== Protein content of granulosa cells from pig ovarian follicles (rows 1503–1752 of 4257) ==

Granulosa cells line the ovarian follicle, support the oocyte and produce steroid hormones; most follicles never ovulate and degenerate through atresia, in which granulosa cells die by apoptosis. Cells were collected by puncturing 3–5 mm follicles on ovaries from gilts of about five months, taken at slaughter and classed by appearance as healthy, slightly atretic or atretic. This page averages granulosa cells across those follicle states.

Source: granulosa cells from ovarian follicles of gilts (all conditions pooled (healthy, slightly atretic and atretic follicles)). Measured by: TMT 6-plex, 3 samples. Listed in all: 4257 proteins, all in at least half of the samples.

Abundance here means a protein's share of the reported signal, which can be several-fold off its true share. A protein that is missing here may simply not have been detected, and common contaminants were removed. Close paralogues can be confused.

1503. TNPO3 (Uncharacterized protein)  170 ppm
1504. PYCR2 (Pyrroline-5-carboxylate reductase)  170 ppm
1505. FBLIM1 (Uncharacterized protein)  170 ppm
1506. ARPC4 (Actin-related protein 2/3 complex subunit 4)  170 ppm
1507. UBXN4 (Uncharacterized protein)  170 ppm
1508. COQ3 (Uncharacterized protein)  170 ppm
1509. RPS13 (Small ribosomal subunit protein uS15)  170 ppm
1510. ARF6 (ADP-ribosylation factor 6)  170 ppm
1511. MYO1C (Uncharacterized protein)  170 ppm
1512. SEPT11 (Septin)  170 ppm
1513. C17H20orf108 (Orthologue of H. sapiens chromosome 20 open reading frame 108 (C20orf108))  170 ppm
1514. F1RK23 (Uncharacterized protein)  170 ppm
1515. F1RLQ5 (Protein O-glucosyltransferase 2)  170 ppm
1516. VBP1 (Prefoldin subunit 3)  170 ppm
1517. TPP2 (Tripeptidyl-peptidase 2)  170 ppm
1518. PTRH2 (Uncharacterized protein)  170 ppm
1519. ZNF768 (Uncharacterized protein)  170 ppm
1520. PSMB6 (Proteasome subunit beta type)  170 ppm
1521. GYS1 (Glycogen [starch] synthase)  170 ppm
1522. PIGT (Uncharacterized protein)  160 ppm
1523. RANBP3 (Ran-binding protein 3)  160 ppm
1524. RAB3GAP1 (Uncharacterized protein)  160 ppm
1525. MRPS22 (Uncharacterized protein)  160 ppm
1526. BCKDHA (Uncharacterized protein)  160 ppm
1527. MAT2B (Uncharacterized protein)  160 ppm
1528. FAAH (Fatty-acid amide hydrolase 1)  160 ppm
1529. NAA10 (Uncharacterized protein)  160 ppm
1530. ACAA1 (Uncharacterized protein)  160 ppm
1531. HTRA1 (Uncharacterized protein)  160 ppm
1532. NCSTN (Uncharacterized protein)  160 ppm
1533. TUBB2B (Tubulin beta chain)  160 ppm
1534. C8B (Uncharacterized protein)  160 ppm
1535. EXOC1 (Uncharacterized protein)  160 ppm
1536. RPL32 (Large ribosomal subunit protein eL32)  160 ppm
1537. INSR (Tyrosine-protein kinase receptor)  160 ppm
1538. GDI1 (Uncharacterized protein)  160 ppm
1539. GCC2 (Uncharacterized protein)  160 ppm
1540. YBX1 (Uncharacterized protein)  160 ppm
1541. CAPNS1 (Calpain small subunit 1)  160 ppm
1542. CFL2 (Cofilin-2)  160 ppm
1543. POLD2 (Uncharacterized protein)  160 ppm
1544. COX6C (Cytochrome c oxidase subunit 6C)  160 ppm
1545. ZFP2 (Uncharacterized protein)  160 ppm
1546. LOC100739304 (Uncharacterized protein)  160 ppm
1547. TOMM70 (Mitochondrial import receptor subunit TOM70)  160 ppm
1548. ATP6V1A (V-type proton ATPase catalytic subunit A)  160 ppm
1549. AP2A2 (Uncharacterized protein)  160 ppm
1550. PLD1 (Uncharacterized protein)  160 ppm
1551. I3LMY2 (Uncharacterized protein)  160 ppm
1552. LOC100737971 (Uncharacterized protein)  160 ppm
1553. DCP1A (mRNA-decapping enzyme 1A)  160 ppm
1554. RPS5 (Uncharacterized protein)  160 ppm
1555. STX7 (Uncharacterized protein)  160 ppm
1556. ARHGAP1 (Uncharacterized protein)  160 ppm
1557. RPL10A (Large ribosomal subunit protein uL1)  160 ppm
1558. PTBP3 (Polypyrimidine tract-binding protein 3)  160 ppm
1559. PCK2 (Phosphoenolpyruvate carboxykinase 2)  160 ppm
1560. ARHGEF1 (Uncharacterized protein)  160 ppm
1561. BOLA1 (Uncharacterized protein)  160 ppm
1562. BRD3 (Uncharacterized protein)  160 ppm
1563. RPS17 (Small ribosomal subunit protein eS17)  160 ppm
1564. VPS4A (Uncharacterized protein)  160 ppm
1565. CHMP3 (Uncharacterized protein)  160 ppm
1566. CACYBP (Uncharacterized protein)  160 ppm
1567. IGFBP2 (Insulin-like growth factor-binding protein 2)  160 ppm
1568. C15H2orf47 (Uncharacterized protein)  160 ppm
1569. UQCRFS1 (Cytochrome b-c1 complex subunit Rieske, mitochondrial)  160 ppm
1570. ZMYND8 (Uncharacterized protein)  160 ppm
1571. LOC100514752 (Uncharacterized protein)  160 ppm
1572. GCLM (Uncharacterized protein)  160 ppm
1573. GNPAT (Dihydroxyacetone phosphate acyltransferase)  160 ppm
1574. I3LTR9 (Uncharacterized protein)  160 ppm
1575. MRRF (Uncharacterized protein)  160 ppm
1576. CTTNBP2NL (Uncharacterized protein)  160 ppm
1577. PXDN (Uncharacterized protein)  160 ppm
1578. TKFC (Triokinase/FMN cyclase)  160 ppm
1579. RAB21 (Uncharacterized protein)  160 ppm
1580. HEXB (Beta-hexosaminidase subunit beta)  160 ppm
1581. PUS10 (Uncharacterized protein)  160 ppm
1582. F10 (Uncharacterized protein)  160 ppm
1583. RBM12B (Uncharacterized protein)  160 ppm
1584. RPL22 (Large ribosomal subunit protein eL22)  160 ppm
1585. SEC24C (Uncharacterized protein)  160 ppm
1586. LOC100511271 (Uncharacterized protein)  160 ppm
1587. SUPV3L1 (Uncharacterized protein)  160 ppm
1588. HINT2 (Uncharacterized protein)  160 ppm
1589. CDK5 (Cyclin-dependent kinase 5)  160 ppm
1590. NOP2 (Uncharacterized protein)  160 ppm
1591. ACOT7 (Uncharacterized protein)  160 ppm
1592. PTGES (Uncharacterized protein)  160 ppm
1593. ATAD2 (Uncharacterized protein)  160 ppm
1594. NCBP3 (Uncharacterized protein)  160 ppm
1595. LOC106504060 (Cullin-4B)  160 ppm
1596. RAB3GAP2 (Uncharacterized protein)  160 ppm
1597. RPL38 (Uncharacterized protein)  160 ppm
1598. PTPN1 (Tyrosine-protein phosphatase non-receptor type)  160 ppm
1599. FAM63A (Ubiquitin carboxyl-terminal hydrolase)  160 ppm
1600. EIF4H (Uncharacterized protein)  160 ppm
1601. PPP5C (Serine/threonine-protein phosphatase)  160 ppm
1602. OXSR1 (Serine/threonine-protein kinase OSR1)  160 ppm
1603. PLEKHA7 (Uncharacterized protein)  160 ppm
1604. UBE2N (Uncharacterized protein)  160 ppm
1605. RPS18 (Small ribosomal subunit protein uS13)  160 ppm
1606. TMED7 (Uncharacterized protein)  160 ppm
1607. CAPN2 (Calpain-2 catalytic subunit)  160 ppm
1608. BZW1 (Basic leucine zipper and W2 domain-containing protein 1)  160 ppm
1609. FKBP8 (Uncharacterized protein)  160 ppm
1610. IFI30 (Gamma-interferon-inducible-lysosomal thiol reductase)  160 ppm
1611. NDUFA5 (Uncharacterized protein)  160 ppm
1612. F1SI13 (Uncharacterized protein)  160 ppm
1613. ATP5D (ATP synthase subunit delta, mitochondrial)  150 ppm
1614. TNKS1BP1 (Uncharacterized protein)  150 ppm
1615. HINT1 (Uncharacterized protein)  150 ppm
1616. I3LJJ3 (Uncharacterized protein)  150 ppm
1617. TMOD3 (Ubiquitous tropomodulin U-Tmod)  150 ppm
1618. ELMO2 (Uncharacterized protein)  150 ppm
1619. MYO1D (Uncharacterized protein)  150 ppm
1620. SORT1 (Uncharacterized protein)  150 ppm
1621. CFAP36 (Uncharacterized protein)  150 ppm
1622. DYNLL2 (Uncharacterized protein)  150 ppm
1623. CLPTM1 (Uncharacterized protein)  150 ppm
1624. ATXN3 (ubiquitinyl hydrolase 1)  150 ppm
1625. FOXK1 (Uncharacterized protein)  150 ppm
1626. CYB5B (Uncharacterized protein)  150 ppm
1627. LOC100737775 (Uncharacterized protein)  150 ppm
1628. GSK3B (Uncharacterized protein)  150 ppm
1629. PHIP (PH-interacting protein)  150 ppm
1630. PLCG1 (Phosphoinositide phospholipase C)  150 ppm
1631. I3L963 (Uncharacterized protein)  150 ppm
1632. PCYOX1 (Uncharacterized protein)  150 ppm
1633. SARNP (Uncharacterized protein)  150 ppm
1634. UBXN7 (UBX domain-containing protein 7)  150 ppm
1635. DDX18 (Uncharacterized protein)  150 ppm
1636. NSL1 (Uncharacterized protein)  150 ppm
1637. LOC414389 (Ataxin-10)  150 ppm
1638. RAD21 (Uncharacterized protein)  150 ppm
1639. SCAF11 (Uncharacterized protein)  150 ppm
1640. PGM3 (Phosphoacetylglucosamine mutase)  150 ppm
1641. RPL35A (Uncharacterized protein)  150 ppm
1642. MYO5A (Uncharacterized protein)  150 ppm
1643. TIMM13 (Uncharacterized protein)  150 ppm
1644. DHX29 (Uncharacterized protein)  150 ppm
1645. SEC11A (Signal peptidase complex catalytic subunit SEC11)  150 ppm
1646. TMED2 (Uncharacterized protein)  150 ppm
1647. ANKHD1 (Uncharacterized protein)  150 ppm
1648. UBL5 (Ubiquitin-like protein 5)  150 ppm
1649. NCAPD2 (Uncharacterized protein)  150 ppm
1650. LOC100522764 (Uncharacterized protein)  150 ppm
1651. NUP85 (Uncharacterized protein)  150 ppm
1652. RNF214 (Uncharacterized protein)  150 ppm
1653. LOC100514845 (Platelet-activating factor acetylhydrolase IB subunit alpha1)  150 ppm
1654. PTCD3 (Uncharacterized protein)  150 ppm
1655. CYB5A (Cytochrome b5)  150 ppm
1656. ERGIC1 (Uncharacterized protein)  150 ppm
1657. YWHAB (Uncharacterized protein)  150 ppm
1658. POLR2A (DNA-directed RNA polymerase subunit)  150 ppm
1659. EXOSC1 (Uncharacterized protein)  150 ppm
1660. RPL24 (Uncharacterized protein)  150 ppm
1661. SLK (Uncharacterized protein)  150 ppm
1662. ALDH18A1 (Uncharacterized protein)  150 ppm
1663. COQ9 (Uncharacterized protein)  150 ppm
1664. RHBDF2 (Inactive rhomboid protein)  150 ppm
1665. IMPG1 (Uncharacterized protein)  150 ppm
1666. GSTA4 (Uncharacterized protein)  150 ppm
1667. GOLGA5 (Uncharacterized protein)  150 ppm
1668. RPS16 (Small ribosomal subunit protein uS9)  150 ppm
1669. MT-CO2 (Cytochrome c oxidase subunit 2)  150 ppm
1670. FAM206A (Protein Abitram)  150 ppm
1671. I3LD68 (Uncharacterized protein)  150 ppm
1672. ST3GAL4 (Uncharacterized protein)  150 ppm
1673. METAP2 (Methionine aminopeptidase 2)  150 ppm
1674. RIPK1 (Uncharacterized protein)  150 ppm
1675. CD46 (Membrane cofactor protein)  150 ppm
1676. LOC100156854 (Solute carrier family 16 member 1)  150 ppm
1677. TWF1 (Uncharacterized protein)  150 ppm
1678. USP15 (Uncharacterized protein)  150 ppm
1679. RPL34 (Large ribosomal subunit protein eL34)  150 ppm
1680. RPL21 (Large ribosomal subunit protein eL21)  150 ppm
1681. I3LI96 (Uncharacterized protein)  150 ppm
1682. CAPZA1 (F-actin-capping protein subunit alpha-1)  150 ppm
1683. DHX16 (Pre-mRNA-splicing factor ATP-dependent RNA helicase DHX16)  150 ppm
1684. USP9Y (Uncharacterized protein)  150 ppm
1685. MAPK1 (Mitogen-activated protein kinase)  150 ppm
1686. SLC35B2 (Uncharacterized protein)  150 ppm
1687. LPCAT1 (Uncharacterized protein)  150 ppm
1688. ATG3 (Autophagy-related protein 3)  150 ppm
1689. CCL21 (Uncharacterized protein)  150 ppm
1690. VAC14 (Protein VAC14 homolog)  150 ppm
1691. ANTXR2 (Uncharacterized protein)  150 ppm
1692. TUBGCP2 (Gamma-tubulin complex component)  150 ppm
1693. RPS27 (40S ribosomal protein S27)  150 ppm
1694. ZBTB8OS (Uncharacterized protein)  150 ppm
1695. LYAR (Uncharacterized protein)  150 ppm
1696. PFKM (ATP-dependent 6-phosphofructokinase, muscle type)  150 ppm
1697. ESF1 (Uncharacterized protein)  150 ppm
1698. F1RQX4 (Uncharacterized protein)  150 ppm
1699. CAPG (Uncharacterized protein)  150 ppm
1700. F1SQM4 (Uncharacterized protein)  140 ppm
1701. ZNF609 (Uncharacterized protein)  140 ppm
1702. PPHLN1 (Uncharacterized protein)  140 ppm
1703. TOP3B (DNA topoisomerase)  140 ppm
1704. HAUS7 (Uncharacterized protein)  140 ppm
1705. GNAS (Guanine nucleotide-binding protein G(s) subunit alpha)  140 ppm
1706. LOC100523292 (Utrophin)  140 ppm
1707. AP2M1 (Uncharacterized protein)  140 ppm
1708. ECI2 (Uncharacterized protein)  140 ppm
1709. HIP1 (Uncharacterized protein)  140 ppm
1710. ZCCHC8 (Uncharacterized protein)  140 ppm
1711. CPNE1 (Uncharacterized protein)  140 ppm
1712. SH3GLB1 (SH3-domain GRB2-like endophilin B1)  140 ppm
1713. CCAR1 (Cell division cycle and apoptosis regulator protein 1)  140 ppm
1714. LOC100627444 (Thymocyte nuclear protein 1)  140 ppm
1715. SUMF1 (Uncharacterized protein)  140 ppm
1716. SCUBE1 (Uncharacterized protein)  140 ppm
1717. NUP160 (Uncharacterized protein)  140 ppm
1718. PLRG1 (Uncharacterized protein)  140 ppm
1719. COX7A2L (Uncharacterized protein)  140 ppm
1720. ARID2 (Uncharacterized protein)  140 ppm
1721. NME3 (Nucleoside diphosphate kinase)  140 ppm
1722. I3LUZ2 (Uncharacterized protein)  140 ppm
1723. DIS3 (Uncharacterized protein)  140 ppm
1724. SDF4 (Uncharacterized protein)  140 ppm
1725. AK3L1 (Adenylate kinase 4, mitochondrial)  140 ppm
1726. CSRP1 (Uncharacterized protein)  140 ppm
1727. RFC3 (Uncharacterized protein)  140 ppm
1728. BAX (Uncharacterized protein)  140 ppm
1729. MDK (Midkine)  140 ppm
1730. HBS1L (Uncharacterized protein)  140 ppm
1731. GBF1 (Uncharacterized protein)  140 ppm
1732. ADAM17 (Disintegrin and metalloproteinase domain-containing protein 17)  140 ppm
1733. ARFIP1 (Uncharacterized protein)  140 ppm
1734. M6PR (Uncharacterized protein)  140 ppm
1735. SCAMP3 (Uncharacterized protein)  140 ppm
1736. DAPL1 (Uncharacterized protein)  140 ppm
1737. IBA57 (Uncharacterized protein)  140 ppm
1738. DCUN1D1 (DCN1-like protein)  140 ppm
1739. NDUFV2 (Uncharacterized protein)  140 ppm
1740. TRMT112 (Uncharacterized protein)  140 ppm
1741. MTX2 (Metaxin-2)  140 ppm
1742. WRB (Uncharacterized protein)  140 ppm
1743. DDX39A (Uncharacterized protein)  140 ppm
1744. GNAI3 (G protein subunit alpha i3)  140 ppm
1745. PARP3 (Poly [ADP-ribose] polymerase)  140 ppm
1746. UBA3 (Uncharacterized protein)  140 ppm
1747. F1SME6 (Uncharacterized protein)  140 ppm
1748. IMPDH2 (Inosine-5-monophosphate dehydrogenase)  140 ppm
1749. EHMT2 (Uncharacterized protein)  140 ppm
1750. ZMIZ1 (Uncharacterized protein)  140 ppm
1751. LOC100626089 (Phenylalanine--tRNA ligase beta subunit)  140 ppm
1752. TTR (Transthyretin)  140 ppm